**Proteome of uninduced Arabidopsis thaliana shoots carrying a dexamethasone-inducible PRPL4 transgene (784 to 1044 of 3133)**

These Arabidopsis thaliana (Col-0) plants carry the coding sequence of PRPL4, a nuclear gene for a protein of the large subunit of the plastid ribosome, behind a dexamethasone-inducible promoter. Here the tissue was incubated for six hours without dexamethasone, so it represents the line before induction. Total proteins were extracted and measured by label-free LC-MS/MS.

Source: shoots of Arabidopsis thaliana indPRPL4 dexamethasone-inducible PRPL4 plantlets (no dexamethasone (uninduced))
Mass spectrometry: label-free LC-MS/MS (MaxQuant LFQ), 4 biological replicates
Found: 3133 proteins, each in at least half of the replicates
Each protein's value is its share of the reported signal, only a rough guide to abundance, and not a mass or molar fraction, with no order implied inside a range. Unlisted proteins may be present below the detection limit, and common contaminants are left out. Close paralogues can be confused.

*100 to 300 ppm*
Symbol	Protein id	Description
ABCE2	Q8LPJ4	ABC transporter E family member 2
ACBP6	P57752	Acyl-CoA-binding domain-containing protein 6
ACCT2	Q8S4Y1	Acetyl-CoA acetyltransferase 2
ACO4	Q06588	1-aminocyclopropane-1-carboxylate oxidase 4
AHASS1	Q93YZ7	Acetolactate synthase small subunit 1, chloroplastic
AIM1	Q9ZPI6	Peroxisomal fatty acid beta-oxidation multifunctional protein AIM1
AIP1-2	Q9LV35	Actin-interacting protein 1-2
ALDH3F1	Q70E96	Aldehyde dehydrogenase family 3 member F1
AMC4	O64517	Metacaspase-4
ANN2	Q9XEE2	Annexin D2
APR2	P92981	5'-adenylylsulfate reductase 2, chloroplastic
ARGAH2	Q9ZPF5	Arginase 2, chloroplastic/mitochondrial
ASNAP2	Q9SPE6	Alpha-soluble NSF attachment protein 2
At1g08110	Q8H0V3	Lactoylglutathione lyase
AT1G12230	AT1G12230	Aldolase superfamily protein
At1g17220	Q9SHI1	Translation initiation factor IF-2, chloroplastic
At1g29470	Q6NPR7	Probable methyltransferase PMT24
At1g42960	AT1G42960	expressed protein localized to the inner membrane of the chloroplast.
AT1G48860.2	AT1G48860.2	RNA 3-terminal phosphate cyclase/enolpyruvate transferase, alpha/beta
At1g49750	AT1G49750	Leucine-rich repeat (LRR) family protein
AT1G52510	AT1G52510	alpha/beta-Hydrolases superfamily protein
At1g56110	AT1G56110	homolog of nucleolar protein NOP56
At1g58270	AT1G58270	TRAF-like family protein
At1g60710	Q93ZN2	Probable aldo-keto reductase 4
At1g62780	AT1G62780	unknown protein
AT1G63660	AT1G63660	GMP synthase (glutamine-hydrolyzing), putative / glutamine amidotransferase, putative
At1g66430	Q9C524	Probable fructokinase-6, chloroplastic
At1g72550	Q9SGE9	Phenylalanine--tRNA ligase beta subunit, cytoplasmic
At1g73230	Q9CAT7	Nascent polypeptide-associated complex subunit beta
AT1G74910.1	AT1G74910.1	ADP-glucose pyrophosphorylase family protein
At1g76160	AT1G76160	SKU5 similar 5
At1g80480	AT1G80480	plastid transcriptionally active 17
At2g14880	AT2G14880	SWIB/MDM2 domain superfamily protein
At2g19940	Q93Z70	Probable N-acetyl-gamma-glutamyl-phosphate reductase, chloroplastic
At2g20360	Q9SK66	NADH dehydrogenase [ubiquinone] 1 alpha subcomplex subunit 9, mitochondrial
At2g21160	P45434	Translocon-associated protein subunit alpha
AT2G21250	AT2G21250	NAD(P)-linked oxidoreductase superfamily protein
At2g30620	P26569	Histone H1.2
At2g33210	Q8L7B5	Chaperonin CPN60-like 1, mitochondrial
AT2G34040	AT2G34040	Apoptosis inhibitory protein 5 (API5)
At2g34460	Q8H124	Uncharacterized protein At2g34460, chloroplastic
AT2G35040	AT2G35040	AICARFT/IMPCHase bienzyme family protein
At2g35410	AT2G35410	RNA-binding (RRM/RBD/RNP motifs) family protein
At2g43945	AT2G43945	unknown protein
At2g44050	O80575	6,7-dimethyl-8-ribityllumazine synthase, chloroplastic
At2g44640	AT2G44640	FUNCTIONS IN: molecular_function unknown
At3g12390	Q9LHG9	Nascent polypeptide-associated complex subunit alpha-like protein 1
At3g23300	Q8H118	Probable methyltransferase PMT1
AT3G47800.1	AT3G47800.1	Galactose mutarotase-like superfamily protein
AT3G53990.1	AT3G53990.1	Adenine nucleotide alpha hydrolases-like superfamily protein
At3g59780	AT3G59780	Rhodanese/Cell cycle control phosphatase superfamily protein
AT3G61870	AT3G61870	unknown protein
AT3G63160.1	AT3G63160.1	FUNCTIONS IN: molecular_function unknown
At3g63540	P82658	Thylakoid lumenal 19 kDa protein, chloroplastic
At4g02580	O22769	NADH dehydrogenase [ubiquinone] flavoprotein 2, mitochondrial
At4g09670	Q9SZ83	Uncharacterized oxidoreductase At4g09670
At4g10320	F4JLM5	Isoleucine--tRNA ligase, cytoplasmic
At4g10480	Q9SZY1	Nascent polypeptide-associated complex subunit alpha-like protein 4
At4g13780	Q9SVN5	Methionine--tRNA ligase, cytoplasmic
AT4G18810	AT4G18810	NAD(P)-binding Rossmann-fold superfamily protein
AT4G22690	AT4G22690	cytochrome P450, family 706, subfamily A, polypeptide 1
At4g26910	Q8H107	Dihydrolipoyllysine-residue succinyltransferase component of 2-oxoglutarate dehydrogenase complex 2, mitochondrial
At5g02160	AT5G02160	unknown protein
AT5G08050.1	AT5G08050.1	Protein of unknown function (DUF1118)
At5g08300	P68209	Succinate--CoA ligase [ADP-forming] subunit alpha-1, mitochondrial
At5g08530	Q9FNN5	NADH dehydrogenase [ubiquinone] flavoprotein 1, mitochondrial
AT5G08540.1	AT5G08540.1	unknown protein
At5g10160	AT5G10160	Thioesterase superfamily protein
At5g10920	Q9LEU8	Argininosuccinate lyase, chloroplastic
At5g13980	Q8LPJ3	Probable alpha-mannosidase At5g13980
AT5G14260	AT5G14260	Rubisco methyltransferase family protein
AT5G20950	AT5G20950	Glycosyl hydrolase family protein
At5g24490	AT5G24490	30S ribosomal protein, putative
At5g24690	AT5G24690	Protein of unknown function (DUF3411)
AT5G25754	AT5G25754	RNA polymerase I-associated factor PAF67
At5g26710	O82462	Glutamate--tRNA ligase, cytoplasmic
At5g35170	Q8VYL1	Adenylate kinase 5, chloroplastic
At5g36230	AT5G36230	ARM repeat superfamily protein
At5g39570	Q9FKA5	Uncharacterized protein At5g39570
At5g43830	AT5G43830	Aluminium induced protein with YGL and LRDR motifs
At5g52840	Q9FLX7	Probable NADH dehydrogenase [ubiquinone] 1 alpha subcomplex subunit 5, mitochondrial
AT5G66530	AT5G66530	Galactose mutarotase-like superfamily protein
ATP1	Q9LU63	Probable pterin-4-alpha-carbinolamine dehydratase, chloroplastic
ATP4	Q04613	ATP synthase protein MI25
BETAC-AD	O81742	Beta-adaptin-like protein C
BGLU44	Q9LV33	Beta-glucosidase 44
BXL1	Q9FGY1	Beta-D-xylosidase 1
CAO	O22265	Signal recognition particle 43 kDa protein, chloroplastic
CAP1	O65902	Cyclase-associated protein 1
CARA	Q9LVW7	Carbamoyl phosphate synthase small chain, chloroplastic
CBR1	Q9ZNT1	NADH--cytochrome b5 reductase 1
CCD1	O65572	Carotenoid 9,10(9',10')-cleavage dioxygenase 1
CGR2	Q9M2Y6	Probable pectin methylesterase CGR2
CGS1	P55217	Cystathionine gamma-synthase 1, chloroplastic
CHC2	Q0WLB5	Clathrin heavy chain 2
CHLG	Q38833	Chlorophyll synthase, chloroplastic
CLB	Q9LEX1	Calcium-dependent lipid-binding protein
CLMP1	O48802	Protein CLMP1
CLPB3	Q9LF37	Chaperone protein ClpB3, chloroplastic
CLPC2	Q9SXJ7	Chaperone protein ClpC2, chloroplastic
CLPP4	Q94B60	ATP-dependent Clp protease proteolytic subunit 4, chloroplastic
CLPP6	Q9SAA2	ATP-dependent Clp protease proteolytic subunit 6, chloroplastic
CLPR1	Q9XJ35	ATP-dependent Clp protease proteolytic subunit-related protein 1, chloroplastic
CLPR3	Q8L770	ATP-dependent Clp protease proteolytic subunit-related protein 3, chloroplastic
CLPR4	Q8LB10	ATP-dependent Clp protease proteolytic subunit-related protein 4, chloroplastic
CML13	Q94AZ4	Probable calcium-binding protein CML13
CORI3	Q9SUR6	Cystine lyase CORI3
COX6B-1	Q9S7L9	Cytochrome c oxidase subunit 6b-1
CSP2	Q41188	Cold shock protein 2
CYC1-2	Q9FKS5	Cytochrome c1 2, heme protein, mitochondrial
CYP83B1	O65782	Cytochrome P450 83B1
CYT1	O22287	Mannose-1-phosphate guanylyltransferase 1
CYTB5-D	Q9ZWT2	Cytochrome B5 isoform D
DAPF	Q9LFG2	Diaminopimelate epimerase, chloroplastic
DEGP2	O82261	Protease Do-like 2, chloroplastic
DHQS	Q8VYV7	3-dehydroquinate synthase, chloroplastic
DIT2-1	Q9FMF7	Dicarboxylate transporter 2.1, chloroplastic
DRP1C	Q8LF21	Phragmoplastin DRP1C
DRP2B	Q9LQ55	Dynamin-2B
DVR	Q1H537	Divinyl chlorophyllide a 8-vinyl-reductase, chloroplastic
ECR	Q9M2U2	Very-long-chain enoyl-CoA reductase
EDD1	Q8L785	Glycine--tRNA ligase, chloroplastic/mitochondrial 2
EIF4A1	P41376	Eukaryotic initiation factor 4A-1
EIF4A3	Q94A52	Eukaryotic initiation factor 4A-III homolog
EMB1027	O23247	Arginine--tRNA ligase, chloroplastic/mitochondrial
EMB1144	P57720	Chorismate synthase, chloroplastic
EMB86	Q9FFC7	Alanine--tRNA ligase, chloroplastic/mitochondrial
ERD10	P42759	Dehydrin ERD10
FER1	Q39101	Ferritin-1, chloroplastic
FKBP16-3	O22870	Peptidyl-prolyl cis-trans isomerase FKBP16-3, chloroplastic
FKBP62	Q38931	Peptidyl-prolyl cis-trans isomerase FKBP62
FLU	Q940U6	Protein FLUORESCENT IN BLUE LIGHT, chloroplastic
FMT	F4J5S1	Clustered mitochondria protein
FPS1	Q09152	Farnesyl pyrophosphate synthase 1, mitochondrial
FTSH1	Q39102	ATP-dependent zinc metalloprotease FTSH 1, chloroplastic
FTSZ2-1	O82533	Cell division protein FtsZ homolog 2-1, chloroplastic
GBSS1	Q9MAQ0	Granule-bound starch synthase 1, chloroplastic/amyloplastic
GDI1	Q96254	Guanosine nucleotide diphosphate dissociation inhibitor 1
GDPDL3	Q9SZ11	Glycerophosphodiester phosphodiesterase GDPDL3
GGAT2	Q9S7E9	Glutamate--glyoxylate aminotransferase 2
GGP1	Q9M0A7	Gamma-glutamyl peptidase 1
GLYR2	F4I907	Glyoxylate/succinic semialdehyde reductase 2, chloroplastic
GRXS16	Q8H7F6	Bifunctional monothiol glutaredoxin-S16, chloroplastic
GSH2	P46416	Glutathione synthetase, chloroplastic
GSTL3	Q9LZ06	Glutathione S-transferase L3
GSTU17	Q9FUS8	Glutathione S-transferase U17
GWD3	Q6ZY51	Phosphoglucan, water dikinase, chloroplastic
HCF101	Q6STH5	Fe-S cluster assembly factor HCF101, chloroplastic
HHL1	Q8LDL0	Protein HHL1, chloroplastic
HISN1B	Q8GSJ1	ATP phosphoribosyltransferase 2, chloroplastic
HISN4	Q9SZ30	Imidazole glycerol phosphate synthase hisHF, chloroplastic
HSP70-10	Q9LDZ0	Heat shock 70 kDa protein 10, mitochondrial
IAR4	Q8H1Y0	Pyruvate dehydrogenase E1 component subunit alpha-2, mitochondrial
IBI1	Q9M084	Aspartate--tRNA ligase 2, cytoplasmic
IDH1	Q8LFC0	Isocitrate dehydrogenase [NAD] regulatory subunit 1, mitochondrial
IDH5	Q945K7	Isocitrate dehydrogenase [NAD] catalytic subunit 5, mitochondrial
KAB1	O23016	Probable voltage-gated potassium channel subunit beta
KAS2	Q9C9P4	3-oxoacyl-[acyl-carrier-protein] synthase II, chloroplastic
KEA1	Q9ZTZ7	K(+) efflux antiporter 1, chloroplastic
LACS9	Q9CAP8	Long chain acyl-CoA synthetase 9, chloroplastic
LAP2	Q944P7	Leucine aminopeptidase 2, chloroplastic
LHCB1.3	P04778	Chlorophyll a-b binding protein 1, chloroplastic
LPA3	Q8H0W0	Protein LPA3
LTPG1	Q9C7F7	Non-specific lipid transfer protein GPI-anchored 1
MAP1B	Q9FV52	Methionine aminopeptidase 1B, chloroplastic
MAP65-1	Q9FLP0	65-kDa microtubule-associated protein 1
MDAR2	Q93WJ8	Monodehydroascorbate reductase 2
MES2	O80476	Methylesterase 2
MSI4	O22607	WD-40 repeat-containing protein MSI4
ndhI	P56755	NAD(P)H-quinone oxidoreductase subunit I, chloroplastic
NIT3	P46010	Nitrilase 3
NTF2B	Q9C7F5	Nuclear transport factor 2B
NTRC	O22229	NADPH-dependent thioredoxin reductase 3
NUCL1	Q9FVQ1	Nucleolin 1
OHP2	Q9FEC1	Light-harvesting complex-like protein OHP2, chloroplastic
OST48	Q944K2	Dolichyl-diphosphooligosaccharide--protein glycosyltransferase 48 kDa subunit
OVA6	Q9FYR6	Proline--tRNA ligase, chloroplastic/mitochondrial
P5CSA	P54887	Delta-1-pyrroline-5-carboxylate synthase A
PAB4	O22173	Polyadenylate-binding protein 4
PAP1	O81439	Probable plastid-lipid-associated protein 1, chloroplastic
PAP4	Q9LU85	Probable plastid-lipid-associated protein 4, chloroplastic
PBA1	Q8LD27	Proteasome subunit beta type-6
PBC1	Q9XI05	Proteasome subunit beta type-3-A
PBD2	O24633	Proteasome subunit beta type-2-B
PBE1/PBE2	O23717	Proteasome subunit beta type-5-A
PBF1	P42742	Proteasome subunit beta type-1
PBG1	Q7DLR9	Proteasome subunit beta type-4
PCK1	Q9T074	Phosphoenolpyruvate carboxykinase (ATP) 1
PCNA2	Q9ZW35	Proliferating cell nuclear antigen 2
PDS	Q07356	15-cis-phytoene desaturase, chloroplastic/chromoplastic
PDX13	Q8L940	Pyridoxal 5'-phosphate synthase subunit PDX1.3
PER34	Q9SMU8	Peroxidase 34
PEX11D	O80845	Peroxisomal membrane protein 11D
PFP-BETA1	Q8W4M5	Pyrophosphate--fructose 6-phosphate 1-phosphotransferase subunit beta 1
PGIC	P34795	Glucose-6-phosphate isomerase, cytosolic
PIP1.4	Q39196	Probable aquaporin PIP1-4
PLC2	Q39033	Phosphoinositide phospholipase C 2
PMDH1	O82399	Malate dehydrogenase 1, peroxisomal
PMM	O80840	Phosphomannomutase
PNSB2	Q94AQ8	Photosynthetic NDH subunit of subcomplex B 2, chloroplastic
PNSL5	Q9ASS6	Photosynthetic NDH subunit of lumenal location 5, chloroplastic
PP2A4	P48578	Serine/threonine-protein phosphatase PP2A-4 catalytic subunit
PPC3-1.2	Q9SIU8	Probable protein phosphatase 2C 20
PPD6	Q9LXX5	PsbP domain-containing protein 6, chloroplastic
PPI1	O23144	Proton pump-interactor 1
PPOX1	P55826	Protoporphyrinogen oxidase 1, chloroplastic
PRF1	Q42449	Profilin-1
PRF2	Q42418	Profilin-2
PRS4	Q680A5	Ribose-phosphate pyrophosphokinase 4
PRXIIB	Q9XEX2	Peroxiredoxin-2B
PRXIIF	Q9M7T0	Peroxiredoxin-2F, mitochondrial
PSAT1	Q96255	Phosphoserine aminotransferase 1, chloroplastic
RABA1B	Q39222	Ras-related protein RABA1b
RABE1D	Q9LZD4	Ras-related protein RABE1d
RACK1C	Q9LV28	Small ribosomal subunit protein RACK1x
RER4	Q94CJ5	Protein RETICULATA-RELATED 4, chloroplastic
RH11	Q8LA13	DEAD-box ATP-dependent RNA helicase 11
RICE1	Q9SF21	Protein RISC-INTERACTING CLEARING 3'-5' EXORIBONUCLEASE 1
rpl20	P56794	Large ribosomal subunit protein bL20c
RPL28	O22795	Large ribosomal subunit protein bL28c
RPL28C	Q9M0E2	Large ribosomal subunit protein eL28y
RPL35AB/RPL35AA	Q9FZH0	Large ribosomal subunit protein eL33z
RPL37C/RPL37B/RPL37A	Q8LEM8	Large ribosomal subunit protein eL37x
RPN10	P55034	26S proteasome non-ATPase regulatory subunit 4 homolog
RPN11	Q9LT08	26S proteasome non-ATPase regulatory subunit 14 homolog
RPN12A	Q9SGW3	26S proteasome non-ATPase regulatory subunit 8 homolog A
RPN3A	Q9LNU4	26S proteasome non-ATPase regulatory subunit 3 homolog A
RPN7	Q93Y35	26S proteasome non-ATPase regulatory subunit 6 homolog
RPN9A	Q8RWF0	26S proteasome non-ATPase regulatory subunit 13 homolog A
RPS10	Q9LK61	Small ribosomal subunit protein uS10c
rps11	P56802	Small ribosomal subunit protein uS11c
rps12-A	P62126	Small ribosomal subunit protein uS12cz/uS12cy
RPS20B	Q9STY6	Small ribosomal subunit protein uS10y
RPS24B	Q8LC83	Small ribosomal subunit protein eS24y
RPS27D	Q8L953	Small ribosomal subunit protein eS27w
RPT2	Q682S0	Root phototropism protein 2
RTNLB2	Q9SUT9	Reticulon-like protein B2
RTNLB3	Q9SH59	Reticulon-like protein B3
SAL1	Q42546	3'(2'),5'-bisphosphate nucleotidase 1
SBE2.2	Q9LZS3	1,4-alpha-glucan-branching enzyme 2-2, chloroplastic/amyloplastic
SEC24A	Q9SFU0	Protein transport protein SEC24 A
SMT2	Q39227	24-methylenesterol C-methyltransferase 2
SOT16	Q9C9D0	Cytosolic sulfotransferase 16
SPP2	Q9SJ66	Probable sucrose-phosphatase 2
SQD1	O48917	UDP-sulfoquinovose synthase, chloroplastic
SSU1	Q9ZW85	3-isopropylmalate dehydratase small subunit 1
STR1	O64530	Thiosulfate/3-mercaptopyruvate sulfurtransferase 1, mitochondrial
SYNC1	Q9SW96	Asparagine--tRNA ligase, cytoplasmic 1
TIC40	Q9FMD5	Protein TIC 40, chloroplastic
TIF3H1	Q9C5Z2	Eukaryotic translation initiation factor 3 subunit H
TIF3K1	Q9SZA3	Eukaryotic translation initiation factor 3 subunit K
TSB1/TSB2	P14671	Tryptophan synthase beta chain 1, chloroplastic
UBP12	Q9FPT1	Ubiquitin C-terminal hydrolase 12
UGP1	P57751	UTP--glucose-1-phosphate uridylyltransferase 1
UGT74B1	O48676	UDP-glycosyltransferase 74B1
UP3	Q9SIP1	Stress-response A/B barrel domain-containing protein UP3
UPP	Q9M336	Uracil phosphoribosyltransferase, chloroplastic
VHA-G1	O82628	V-type proton ATPase subunit G1
VLN3	O81645	Villin-3
ZDS1	Q38893	Zeta-carotene desaturase, chloroplastic/chromoplastic
ZEP	Q9FGC7	Zeaxanthin epoxidase, chloroplastic